## NCU00725 (Epsin-3) in Neurospora crassa

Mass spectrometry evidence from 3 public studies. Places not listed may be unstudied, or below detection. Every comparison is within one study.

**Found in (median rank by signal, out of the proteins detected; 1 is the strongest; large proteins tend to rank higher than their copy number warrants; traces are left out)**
- mycelium [#1100 of 3600 (1 study)]
- conidia [#1200 of 3600 (1 study)]
- cultured cells [#2000 of 3200 (2 studies, 1900 to 2100)]